## T-complex protein 1 subunit alpha (Tcp1) in Rattus norvegicus

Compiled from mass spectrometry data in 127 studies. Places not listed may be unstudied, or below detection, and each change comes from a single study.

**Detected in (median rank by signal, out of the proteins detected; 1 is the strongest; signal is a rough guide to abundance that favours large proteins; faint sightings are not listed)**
heart primordium [#51 of 7200 (1 study)]
spermatids [#40 of 4200 (1 study)]
spermatocytes [#45 of 4300 (1 study)]
oligodendrocyte precursor cells [#41 of 3400 (1 study)]
primitive heart tube [#62 of 7100 (1 study)]
lateral septum [#92 of 3800 (1 study)]
thymus [#93 of 3800 (1 study)]
cortical neurons [#99 of 3300 (2 studies, 81 to 120)]
INS-1 cells [#130 of 5000 (1 study)]
testis [#120 of 3000 (4 studies, 100 to 150)]
RCS cells [#120 of 3400 (1 study)]
INS-1 832/13 cells [#130 of 3200 (1 study)]
Sertoli cells [#170 of 4400 (1 study)]
neurointermediate lobe of pituitary [#220 of 7400 (2 studies, 160 to 280)]
INS-1E cells [#200 of 6300 (2 studies, 140 to 270)]
cardiac fibroblasts [#180 of 2800 (1 study)]
cardiomyocyte-neuron co-culture [#170 of 2500 (1 study)]
ovary [#180 of 2400 (1 study)]
left atrium [#280 of 5600 (1 study)]
frontal cortex [#290 of 5800 (2 studies, 97 to 480)]
right atrium [#300 of 5700 (1 study)]
cerebellar white matter [#280 of 4900 (1 study)]
cerebellum molecular layer [#300 of 5100 (1 study)]
medial amygdala [#280 of 4500 (1 study)]
trigeminal ganglion [#300 of 4800 (1 study)]
cultured neuronal cells [#340 of 6300 (1 study)]
NR8383 cells [#260 of 3700 (2 studies, 210 to 320)]
cardiomyocytes [#260 of 3500 (4 studies, 160 to 430)]
heart ventricle [#220 of 2100 (1 study)]
astrocytes [#240 of 2200 (2 studies, 120 to 350)]
left ventricle [#370 of 5400 (1 study)]
neocortex [#300 of 3300 (1 study)]
PC12 cells [#330 of 3600 (3 studies, 110 to 450)]
hippocampus [#360 of 3800 (10 studies, middle half 260 to 500)]
colon [#250 of 1800 (1 study)]
glomerulus [#460 of 6200 (1 study)]
NR8383 macrophages [#220 of 1300 (1 study)]
C6 cells [#200 of 1100 (2 studies, 93 to 300)]
R28 cells [#420 of 4200 (1 study)]
ependymal cells [#230 of 1100 (1 study)]
brain [#410 of 3200 (9 studies, middle half 240 to 520)]
right ventricle [#420 of 3200 (2 studies, 340 to 490)]
spleen [#380 of 2600 (1 study)]
lung [#540 of 5100 (3 studies, 540 to 580)]
bronchoalveolar lavage fluid [#260 of 1100 (1 study)]
prostate [#490 of 3900 (1 study)]
heart left ventricle [#460 of 3300 (4 studies, 300 to 930)]
liver [#480 of 3000 (14 studies, middle half 390 to 560)]
bone marrow mesenchymal stromal cells [#760 of 7300 (1 study)]
spinal cord [#680 of 5500 (4 studies, 540 to 1300)]
kidney tubules [#710 of 5900 (1 study)]
liver microtissues [#280 of 880 (1 study)]
kidney [#620 of 4000 (6 studies, 470 to 730)]
spinal dorsal horn [#420 of 1700 (1 study)]
nucleus accumbens [#800 of 5900 (2 studies, 270 to 1300)]
skin [#300 of 780 (1 study)]
medial prefrontal cortex [#730 of 4500 (1 study)]
biotube graft [#440 of 1600 (1 study)]
blood [#410 of 1400 (1 study)]
atrial cardiomyocytes [#740 of 4400 (1 study)]
skeletal muscle [#570 of 2600 (2 studies, 520 to 620)]
cochlea [#510 of 2000 (1 study)]
cerebral cortex [#720 of 3900 (1 study)]
retina [#310 of 690 (1 study)]
primary hepatocytes [#580 of 2200 (1 study)]
heart [#580 of 2100 (13 studies, middle half 520 to 760)]
visual cortex [#710 of 1900 (1 study)]
muscle [#620 of 1400 (1 study)]
plantaris muscle [#560 of 1100 (1 study)]
tibialis anterior muscle [#430 of 640 (1 study)]
cerebrospinal fluid [#540 of 990 (1 study)]
submandibular gland [#1700 of 4700 (1 study)]

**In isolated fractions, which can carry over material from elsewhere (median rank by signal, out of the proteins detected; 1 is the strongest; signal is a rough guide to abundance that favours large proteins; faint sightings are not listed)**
cultured neurons, membranes [#64 of 2300 (1 study)]
INS-1E cells, cytoplasm [#140 of 6800 (1 study)]
INS-1E cells, membranes [#290 of 9300 (1 study)]
prefrontal cortex, non-synaptic mitochondria [#120 of 960 (1 study)]
hippocampus, synaptoneurosomes [#250 of 3800 (1 study)]
prefrontal cortex, synaptosomes [#170 of 1800 (1 study)]
PC12 cells, culture medium [#170 of 1600 (2 studies, 150 to 190)]
hippocampus, synaptosomes [#210 of 2100 (1 study)]
prefrontal cortex, cytosol [#210 of 1200 (2 studies)]
NR8383 cells, culture medium [#180 of 780 (1 study)]
striatum, membranes [#310 of 2400 (1 study)]
brain, synaptic vesicles [#380 of 3200 (1 study)]
right ventricle, mitochondria [#330 of 2500 (1 study)]
cultured neuronal cells, culture medium [#420 of 2900 (1 study)]
L6 myoblasts, membranes [#630 of 6200 (1 study)]
frontal cortex, synaptosomes [#670 of 6700 (1 study)]
spermatids, manchette [#380 of 1700 (1 study)]
cardiomyocytes, membranes and myofilaments [#370 of 1500 (1 study)]
liver, microsomes [#1000 of 5400 (1 study)]
INS-1E cells, nucleus [#1400 of 9300 (1 study)]

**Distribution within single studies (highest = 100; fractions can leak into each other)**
testis 100, brain 33, liver 33, spleen 32, down to heart 14
testis 100, kidney 27, lung 23, skeletal muscle 21
testis 100, brain 39, liver 32, kidney 30
tumor cell spheroids 100, angiotumoroids 84, microvascular fragment spheroids 45
fractions of INS-1E cells: cytoplasm 100, membranes 39, whole 38, nucleus 8

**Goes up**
angiotumoroid (tumor cells plus microvascular fragments) vs microvascular fragment spheroid [angiotumoroids of primary rat breast tumor cells co-cultured with adipose-derived microvascular fragments in low-attachment culture vs spheroids of rat adipose-derived microvascular fragments grown in low-attachment culture]: 1.9-fold (n=4)
amphetamine (4 mg/kg daily, 10 days) vs saline control [liver microsomal fraction of adult male Wistar rats]: 2.3-fold (n=3)
morphine (10 mg/kg daily, 10 days) vs saline control [liver microsomal fraction of adult male Wistar rats]: 2.3-fold (n=3)

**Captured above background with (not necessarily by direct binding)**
AKAP2 immunoprecipitation vs control IgG [anti-AKAP2 immunoprecipitations from primary rat cardiac fibroblasts]: 20-fold (n=3)

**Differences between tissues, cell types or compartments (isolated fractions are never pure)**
synaptic vesicle fraction vs synaptosome fraction [Rattus norvegicus brain]: 4.5-fold lower (n=3)
defect callus with scaffold vs contralateral bone, diabetic rats, 21 days [femoral bone tissue of rats]: 1.4-fold lower (n=4)
cytoplasm vs total lysate [Rattus norvegicus INS-1E cells]: 1.8-fold higher (n=3)
nucleus vs total lysate [Rattus norvegicus INS-1E cells]: 4.7-fold lower (n=3)
skeletal muscle vs liver, both fresh frozen [Rattus norvegicus]: 1.6-fold lower (n=4)
testis vs liver, both fresh frozen [Rattus norvegicus]: 3.6-fold higher (n=4)
testis vs kidney [Rattus norvegicus]: 3.8-fold higher (n=4)
testis vs liver [Rattus norvegicus]: 2.4-fold higher (n=3)